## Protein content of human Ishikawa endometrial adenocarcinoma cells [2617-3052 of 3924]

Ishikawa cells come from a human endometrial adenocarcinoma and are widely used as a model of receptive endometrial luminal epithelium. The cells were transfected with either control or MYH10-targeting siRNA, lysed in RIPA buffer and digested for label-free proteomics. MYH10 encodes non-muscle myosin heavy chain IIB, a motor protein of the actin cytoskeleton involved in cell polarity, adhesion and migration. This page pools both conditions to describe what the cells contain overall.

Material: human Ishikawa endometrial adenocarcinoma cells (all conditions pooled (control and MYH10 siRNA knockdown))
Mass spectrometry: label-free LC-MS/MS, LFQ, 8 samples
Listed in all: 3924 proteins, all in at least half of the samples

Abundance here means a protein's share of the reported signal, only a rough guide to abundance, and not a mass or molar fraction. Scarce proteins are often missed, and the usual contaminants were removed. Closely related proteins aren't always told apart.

PPCS [Q9HAB8]	32 ppm
HSPA14 [Q0VDF9]	32 ppm
NUDT3 [O95989]	32 ppm
RBM17 [Q96I25]	32 ppm
ITGA3 [P26006]	32 ppm
TRMT6 [Q9UJA5]	31 ppm
S100A2 [P29034]	31 ppm
GAR1 [Q9NY12]	31 ppm
GYS1 [P13807]	31 ppm
UQCC1 [Q9NVA1]	31 ppm, detected in 7 of 8
CCDC134 [Q9H6E4]	31 ppm
NUP50 [Q9UKX7]	31 ppm
PCCA [P05165]	31 ppm
PPWD1 [Q96BP3]	31 ppm, detected in 7 of 8
EXOC5 [O00471]	31 ppm
FHL2 [Q14192]	31 ppm
MTA1 [Q13330]	31 ppm
GATAD2A [Q86YP4]	31 ppm
ATP1A2 [P50993]	31 ppm
L1RE1 [Q9UN81]	31 ppm
STAM2 [O75886]	31 ppm
PDXP [Q96GD0]	31 ppm
PSMG2 [Q969U7]	31 ppm
ARFIP2 [P53365]	31 ppm
RELCH [Q9P260]	31 ppm
DHX16 [O60231]	31 ppm
MIEN1 [Q9BRT3]	31 ppm, detected in 7 of 8
DCTD [P32321]	31 ppm
CPSF3 [Q9UKF6]	31 ppm
NCOR1 [O75376]	31 ppm
FAM136A [Q96C01]	31 ppm, detected in 7 of 8
LAMTOR5 [O43504]	31 ppm
RBM22 [Q9NW64]	31 ppm
EBNA1BP2 [Q99848]	31 ppm
MT-CO3 [P00414]	31 ppm, detected in 7 of 8
NACC1 [Q96RE7]	31 ppm
XRCC1 [P18887]	31 ppm
BABAM1 [Q9NWV8]	31 ppm
LEMD3 [Q9Y2U8]	31 ppm
EML4 [Q9HC35]	31 ppm
STRN3 [Q13033]	31 ppm
CNOT3 [O75175]	31 ppm
SLC33A1 [O00400]	31 ppm, detected in 7 of 8
PPP6R3 [Q5H9R7]	31 ppm
ERGIC1 [Q969X5]	30 ppm
STK3 [Q13188]	30 ppm
RAB2B [Q8WUD1]	30 ppm
QTRT1 [Q9BXR0]	30 ppm
HRAS [P01112]	30 ppm
COMMD3 [Q9UBI1]	30 ppm, detected in 7 of 8
MRPL23 [Q16540]	30 ppm
KIDINS220 [Q9ULH0]	30 ppm
STRIP1 [Q5VSL9]	30 ppm, detected in 7 of 8
MRPS18B [Q9Y676]	30 ppm
SESTD1 [Q86VW0]	30 ppm, detected in 7 of 8
TRIP4 [Q15650]	30 ppm, detected in 7 of 8
STX5 [Q13190]	30 ppm
LANCL2 [Q9NS86]	30 ppm
TRIM16 [O95361]	30 ppm, detected in 7 of 8
FLOT2 [Q14254]	30 ppm
YLPM1 [P49750]	30 ppm
MPC2 [O95563]	30 ppm
SLC4A1AP [Q9BWU0]	30 ppm
POLR1G [O15446]	30 ppm
PNKP [Q96T60]	30 ppm
XAB2 [Q9HCS7]	30 ppm
MAN2A1 [Q16706]	30 ppm
COG7 [P83436]	30 ppm
THOC6 [Q86W42]	30 ppm
SON [P18583]	30 ppm
PPP2R5C [Q13362]	30 ppm
THYN1 [Q9P016]	30 ppm
BRD4 [O60885]	30 ppm
GTF3C1 [Q12789]	30 ppm
CHAMP1 [Q96JM3]	30 ppm
POLR2C [P19387]	30 ppm
CLPX [O76031]	30 ppm
TCF25 [Q9BQ70]	29 ppm
PRKCD [Q05655]	29 ppm
METTL1 [Q9UBP6]	29 ppm
CGGBP1 [Q9UFW8]	29 ppm
EARS2 [Q5JPH6]	29 ppm, detected in 5 of 8
MRRF [Q96E11]	29 ppm
SYVN1 [Q86TM6]	29 ppm, detected in 7 of 8
ABHD12 [Q8N2K0]	29 ppm
MRPS30 [Q9NP92]	29 ppm
CDIPT [O14735]	29 ppm, detected in 7 of 8
FTO [Q9C0B1]	29 ppm
GALNT2 [Q10471]	29 ppm
FTSJ3 [Q8IY81]	29 ppm
EXOSC8 [Q96B26]	29 ppm
MAPRE2 [Q15555]	29 ppm
NECAP2 [Q9NVZ3]	29 ppm
ARIH1 [Q9Y4X5]	29 ppm
MARCHF5 [Q9NX47]	29 ppm
ADISSP [Q9GZN8]	29 ppm
ACTR10 [Q9NZ32]	29 ppm
FDXR [P22570]	29 ppm
DNAJB6 [O75190]	29 ppm, detected in 7 of 8
SLC38A1 [Q9H2H9]	29 ppm, detected in 6 of 8
NCK2 [O43639]	29 ppm
HLA-A [P04439]	29 ppm, detected in 6 of 8
POLD1 [P28340]	29 ppm
MARK3 [P27448]	29 ppm
USP48 [Q86UV5]	29 ppm
PPIE [Q9UNP9]	29 ppm
MTARC2 [Q969Z3]	29 ppm
NDUFB7 [P17568]	29 ppm
TMEM263 [Q8WUH6]	29 ppm
IPO8 [O15397]	29 ppm
OTUD6B [Q8N6M0]	29 ppm
UBE2G1 [P62253]	29 ppm, detected in 5 of 8
LRWD1 [Q9UFC0]	29 ppm
KIF21A [Q7Z4S6]	29 ppm
LHPP [Q9H008]	29 ppm, detected in 7 of 8
MMUT [P22033]	29 ppm
PEX5 [P50542]	29 ppm
CCDC25 [Q86WR0]	29 ppm, detected in 7 of 8
FNDC3A [Q9Y2H6]	29 ppm
ARHGAP17 [Q68EM7]	29 ppm, detected in 7 of 8
EXD2 [Q9NVH0]	29 ppm, detected in 7 of 8
ANKRD28 [O15084]	29 ppm
DHX30 [Q7L2E3]	28 ppm
ELP1 [O95163]	28 ppm
ASCC3 [Q8N3C0]	28 ppm
BCAP29 [Q9UHQ4]	28 ppm
CDC42BPB [Q9Y5S2]	28 ppm
GOLGA4 [Q13439]	28 ppm
LMF2 [Q9BU23]	28 ppm
MRPS7 [Q9Y2R9]	28 ppm
MON2 [Q7Z3U7]	28 ppm
EXOC4 [Q96A65]	28 ppm
DNAAF10 [Q96MX6]	28 ppm
ARMC10 [Q8N2F6]	28 ppm
TMBIM6 [P55061]	28 ppm
UBR5 [O95071]	28 ppm
DHRS4/DHRS4L2 [Q9BTZ2]	28 ppm
RPP30 [P78346]	28 ppm
MYO6 [Q9UM54]	28 ppm
MRPL38 [Q96DV4]	28 ppm
DDB2 [Q92466]	28 ppm, detected in 7 of 8
GMPR2 [Q9P2T1]	28 ppm
GLMN [Q92990]	28 ppm
SLC12A7 [Q9Y666]	28 ppm
CCDC22 [O60826]	28 ppm
UBAP2 [Q5T6F2]	28 ppm
HPCAL1/HPCA [P37235]	28 ppm
MEAK7 [Q6P9B6]	28 ppm
AGO2 [Q9UKV8]	28 ppm
MRPL14 [Q6P1L8]	28 ppm
SRP19 [P09132]	28 ppm
VPS45 [Q9NRW7]	28 ppm
TSR1 [Q2NL82]	28 ppm
ACSF2 [Q96CM8]	28 ppm
ZFPL1 [O95159]	28 ppm
IBA57 [Q5T440]	28 ppm
LSR [Q86X29]	28 ppm
SLC27A2 [O14975]	28 ppm
NEDD1 [Q8NHV4]	28 ppm
TNPO2 [O14787]	28 ppm, detected in 7 of 8
OSBPL9 [Q96SU4]	28 ppm
CNOT7 [Q9UIV1]	28 ppm
EPS15L1 [Q9UBC2]	27 ppm
NDUFB8 [O95169]	27 ppm
MRPL48 [Q96GC5]	27 ppm, detected in 7 of 8
ADA [P00813]	27 ppm
ACSS2 [Q9NR19]	27 ppm
RRP1B [Q14684]	27 ppm
SMYD5 [Q6GMV2]	27 ppm, detected in 7 of 8
UBE4A [Q14139]	27 ppm
PRC1 [O43663]	27 ppm
DDX27 [Q96GQ7]	27 ppm
MIA3 [Q5JRA6]	27 ppm
SCLY [Q96I15]	27 ppm, detected in 7 of 8
NAPG [Q99747]	27 ppm
GFER [P55789]	27 ppm
CLPP [Q16740]	27 ppm
GSTM4/GSTM1 [Q03013]	27 ppm, detected in 6 of 8
CDS2 [O95674]	27 ppm, detected in 5 of 8
PTPRJ [Q12913]	27 ppm
CLN5 [O75503]	27 ppm
GSTT2B/GSTT2 [P0CG30]	27 ppm
ATG5 [Q9H1Y0]	27 ppm
NUDT14 [O95848]	27 ppm, detected in 7 of 8
TRIP10 [Q15642]	27 ppm
ZC3H14 [Q6PJT7]	27 ppm
HTRA2 [O43464]	27 ppm, detected in 6 of 8
MRPL28 [Q13084]	27 ppm
THOC5 [Q13769]	27 ppm
KIF4A [O95239]	27 ppm
FAR1 [Q8WVX9]	27 ppm
TIMMDC1 [Q9NPL8]	27 ppm
SLC35F6 [Q8N357]	27 ppm
SPAG9 [O60271]	27 ppm
CHID1 [Q9BWS9]	27 ppm, detected in 7 of 8
DBR1 [Q9UK59]	27 ppm
SP1 [P08047]	27 ppm
CKS1B [P61024]	27 ppm
FCHO2 [Q0JRZ9]	27 ppm, detected in 7 of 8
EFL1 [Q7Z2Z2]	27 ppm
RSRC2 [Q7L4I2]	27 ppm
PDPR [Q8NCN5]	27 ppm
NUMB [P49757]	27 ppm
ERG28 [Q9UKR5]	27 ppm, detected in 7 of 8
PFDN2 [Q9UHV9]	27 ppm
SLC25A22 [Q9H936]	27 ppm
FANCI [Q9NVI1]	27 ppm
YME1L1 [Q96TA2]	27 ppm
CRAT [P43155]	27 ppm
CDKN2AIP [Q9NXV6]	27 ppm
UCK2 [Q9BZX2]	26 ppm
SMAD4 [Q13485]	26 ppm
AUP1 [Q9Y679]	26 ppm
RNMT [O43148]	26 ppm
PPFIA1 [Q13136]	26 ppm
RAP2C [Q9Y3L5]	26 ppm, detected in 6 of 8
PRCC [Q92733]	26 ppm
NELFE [P18615]	26 ppm
KYAT3 [Q6YP21]	26 ppm
ALG8 [Q9BVK2]	26 ppm
FABP6 [P51161]	26 ppm, detected in 6 of 8
TEX264 [Q9Y6I9]	26 ppm
MRPL27 [Q9P0M9]	26 ppm
ARHGEF1 [Q92888]	26 ppm
SDHD [O14521]	26 ppm, detected in 5 of 8
ZPR1 [O75312]	26 ppm
RETREG2 [Q8NC44]	26 ppm, detected in 7 of 8
POLR2A [P24928]	26 ppm
UBE2T [Q9NPD8]	26 ppm
XXYLT1 [Q8NBI6]	26 ppm
P3H4 [Q92791]	26 ppm
DNASE2 [O00115]	26 ppm, detected in 6 of 8
APLP2 [Q06481]	26 ppm
CDH1 [P12830]	26 ppm
SNF8 [Q96H20]	26 ppm
SEC24B [O95487]	26 ppm
MAPK3 [P27361]	26 ppm
RRAS [P10301]	26 ppm
MFSD10 [Q14728]	26 ppm, detected in 5 of 8
PPP1R11 [O60927]	26 ppm
SH3GLB2 [Q9NR46]	26 ppm
FUCA2 [Q9BTY2]	26 ppm
SMARCAD1 [Q9H4L7]	26 ppm
MGMT [P16455]	26 ppm
IRF2BP1 [Q8IU81]	26 ppm
UBE2G2 [P60604]	26 ppm, detected in 7 of 8
ARL2 [P36404]	26 ppm
GOLGA3 [Q08378]	26 ppm
PDP1 [Q9P0J1]	26 ppm
WASHC5 [Q12768]	26 ppm
GLIPR2 [Q9H4G4]	26 ppm
DNAJA3 [Q96EY1]	26 ppm
TAB1 [Q15750]	26 ppm
PLCG2 [P16885]	26 ppm
COX15 [Q7KZN9]	26 ppm
CMTR1 [Q8N1G2]	26 ppm
GTPBP1 [O00178]	26 ppm
WNK1 [Q9H4A3]	25 ppm
TUBGCP4 [Q9UGJ1]	25 ppm
CHMP1B [Q7LBR1]	25 ppm, detected in 4 of 8
UBL5 [Q9BZL1]	25 ppm, detected in 5 of 8
RTF2 [Q9BY42]	25 ppm, detected in 4 of 8
PLAA [Q9Y263]	25 ppm
UHRF1 [Q96T88]	25 ppm
NFKB1 [P19838]	25 ppm
SAAL1 [Q96ER3]	25 ppm
ODR4 [Q5SWX8]	25 ppm
SYK [P43405]	25 ppm
ATP5PB [P24539]	25 ppm
GAK [O14976]	25 ppm
MBD3 [O95983]	25 ppm
USP8 [P40818]	25 ppm
HINT3 [Q9NQE9]	25 ppm
POLR1F [Q3B726]	25 ppm
CWF19L1 [Q69YN2]	25 ppm
FBLIM1 [Q8WUP2]	25 ppm
ELOVL1 [Q9BW60]	25 ppm
CENPF [P49454]	25 ppm, detected in 4 of 8
AMPD2 [Q01433]	25 ppm
MRPL46 [Q9H2W6]	25 ppm, detected in 7 of 8
RBM10 [P98175]	25 ppm
KRR1 [Q13601]	25 ppm
CHD8 [Q9HCK8]	25 ppm
FNBP1L [Q5T0N5]	25 ppm, detected in 7 of 8
SEPTIN5 [Q99719]	25 ppm
RPIA [P49247]	25 ppm
BAIAP2L1 [Q9UHR4]	25 ppm
SHC1 [P29353]	25 ppm
RAP1A [P62834]	25 ppm, detected in 4 of 8
LEMD2 [Q8NC56]	25 ppm
METTL3 [Q86U44]	25 ppm
UNG [P13051]	25 ppm
GEMIN2 [O14893]	25 ppm
DPCD [Q9BVM2]	25 ppm, detected in 7 of 8
KNTC1 [P50748]	25 ppm
PRRC2B [Q5JSZ5]	25 ppm, detected in 7 of 8
NFYC [Q13952]	25 ppm
TBCE [Q15813]	25 ppm
CPNE2 [Q96FN4]	25 ppm
STXBP1 [P61764]	25 ppm
ZNF185 [O15231]	25 ppm
DHX36 [Q9H2U1]	25 ppm
TRAPPC4 [Q9Y296]	25 ppm
WASHC2A [Q641Q2]	25 ppm, detected in 7 of 8
ARMCX3 [Q9UH62]	25 ppm
EXOC7 [Q9UPT5]	25 ppm
PREPL [Q4J6C6]	25 ppm
UBQLN4 [Q9NRR5]	24 ppm
SELENOI [Q9C0D9]	24 ppm, detected in 5 of 8
SHTN1 [A0MZ66]	24 ppm
AKAP8 [O43823]	24 ppm
STX18 [Q9P2W9]	24 ppm
HDAC6 [Q9UBN7]	24 ppm, detected in 7 of 8
UBE2A [P49459]	24 ppm, detected in 7 of 8
GTPBP4 [Q9BZE4]	24 ppm
MYO9B [Q13459]	24 ppm
UBE2C [O00762]	24 ppm, detected in 6 of 8
ARRB1 [P49407]	24 ppm
MELTF [P08582]	24 ppm
RNF20 [Q5VTR2]	24 ppm
POLRMT [O00411]	24 ppm
KIF23 [Q02241]	24 ppm, detected in 7 of 8
HSDL1 [Q3SXM5]	24 ppm
AIFM2 [Q9BRQ8]	24 ppm
PPP1R13L [Q8WUF5]	24 ppm
RNGTT [O60942]	24 ppm
TCEAL3/TCEAL6/TCEAL5 [Q969E4]	24 ppm, detected in 6 of 8
UBAC2 [Q8NBM4]	24 ppm
AASS [Q9UDR5]	24 ppm
RPS6KA3 [P51812]	24 ppm
PTPMT1 [Q8WUK0]	24 ppm
EPN3 [Q9H201]	24 ppm, detected in 6 of 8
GSK3A [P49840]	24 ppm
SFXN4 [Q6P4A7]	24 ppm, detected in 7 of 8
TMX4 [Q9H1E5]	24 ppm, detected in 6 of 8
SMARCD1 [Q96GM5]	24 ppm
EIPR1 [Q53HC9]	24 ppm, detected in 7 of 8
TUBGCP3 [Q96CW5]	24 ppm
PANK4 [Q9NVE7]	24 ppm
DHRS7B [Q6IAN0]	24 ppm
DPP9 [Q86TI2]	24 ppm
ACSS3 [Q9H6R3]	24 ppm
TMEM161A [Q9NX61]	24 ppm
MARK2 [Q7KZI7]	24 ppm
GLYR1 [Q49A26]	24 ppm
ZCCHC8 [Q6NZY4]	24 ppm
TMED8 [Q6PL24]	24 ppm
MAN1B1 [Q9UKM7]	24 ppm
SEC16A [O15027]	24 ppm
DCTN6 [O00399]	24 ppm
GTF2E1 [P29083]	24 ppm, detected in 7 of 8
QTRT2 [Q9H974]	24 ppm
EXOSC6 [Q5RKV6]	24 ppm, detected in 5 of 8
GATAD2B [Q8WXI9]	24 ppm
GABPA [Q06546]	24 ppm
ECSIT [Q9BQ95]	23 ppm
PCYT2 [Q99447]	23 ppm
RIOX2 [Q8IUF8]	23 ppm
PDCL3 [Q9H2J4]	23 ppm
TEX10 [Q9NXF1]	23 ppm
ELP2 [Q6IA86]	23 ppm
SEPTIN6 [Q14141]	23 ppm, detected in 7 of 8
DLGAP4 [Q9Y2H0]	23 ppm
RTF1 [Q92541]	23 ppm
NDUFB5 [O43674]	23 ppm, detected in 7 of 8
MSH6 [P52701]	23 ppm
WDHD1 [O75717]	23 ppm
TRRAP [Q9Y4A5]	23 ppm, detected in 7 of 8
NDC1 [Q9BTX1]	23 ppm
SF3B6 [Q9Y3B4]	23 ppm, detected in 7 of 8
MRPS18A [Q9NVS2]	23 ppm
NCAPD3 [P42695]	23 ppm
ALDH1L2 [Q3SY69]	23 ppm
AK3 [Q9UIJ7]	23 ppm, detected in 7 of 8
PSME3IP1 [Q9GZU8]	23 ppm
ZNG1A/ZNG1B/ZNG1E/… [Q9BRT8]	23 ppm
PHAX [Q9H814]	23 ppm
SMPD4 [Q9NXE4]	23 ppm
LDLR [P01130]	23 ppm
MICU2 [Q8IYU8]	23 ppm
ISCU [Q9H1K1]	23 ppm
MT-ND4 [P03905]	23 ppm
PLA2G4A [P47712]	23 ppm
WDR3 [Q9UNX4]	23 ppm
GNL3 [Q9BVP2]	23 ppm
FKBP15 [Q5T1M5]	23 ppm
NOL9 [Q5SY16]	23 ppm
WASL [O00401]	23 ppm
ITGA1 [P56199]	23 ppm
SPIN1 [Q9Y657]	23 ppm
ARHGEF10 [O15013]	23 ppm, detected in 6 of 8
TRMT5 [Q32P41]	22 ppm
CYB5R2 [Q6BCY4]	22 ppm
TPBG [Q13641]	22 ppm
MAP4K5 [Q9Y4K4]	22 ppm
LIG3 [P49916]	22 ppm
ATG4B [Q9Y4P1]	22 ppm
DDX24 [Q9GZR7]	22 ppm
PAK1 [Q13153]	22 ppm
SQOR [Q9Y6N5]	22 ppm, detected in 5 of 8
WDR45B [Q5MNZ6]	22 ppm
PALM [O75781]	22 ppm
HIP1R [O75146]	22 ppm
PI4K2A [Q9BTU6]	22 ppm
GGCX [P38435]	22 ppm
ADGRL2 [O95490]	22 ppm
MAP2 [P11137]	22 ppm, detected in 6 of 8
RING1 [Q06587]	22 ppm
KIF2A [O00139]	22 ppm
POLR2I [P36954]	22 ppm
FIBP [O43427]	22 ppm
MAP4K4 [O95819]	22 ppm
PRIM1 [P49642]	22 ppm
NUP88 [Q99567]	22 ppm
GYG1 [P46976]	22 ppm
VPS28 [Q9UK41]	22 ppm
SPC25 [Q9HBM1]	22 ppm
ZNF787 [Q6DD87]	22 ppm, detected in 7 of 8
WAC [Q9BTA9]	22 ppm
POLR1A [O95602]	22 ppm
LAMB2 [P55268]	22 ppm
KANK2 [Q63ZY3]	22 ppm, detected in 7 of 8
DLGAP5 [Q15398]	22 ppm
BOP1 [Q14137]	22 ppm, detected in 6 of 8
AKAP13 [Q12802]	22 ppm
GRAMD2B [Q96HH9]	22 ppm, detected in 7 of 8
SUPV3L1 [Q8IYB8]	22 ppm
AKAP8L [Q9ULX6]	22 ppm
SUN1 [O94901]	22 ppm
DHPS [P49366]	22 ppm
TAOK1 [Q7L7X3]	22 ppm
NUP214 [P35658]	22 ppm
RIMOC1 [A6NDU8]	22 ppm
TBK1 [Q9UHD2]	22 ppm
ACOT11 [Q8WXI4]	22 ppm
ABCC1 [P33527]	22 ppm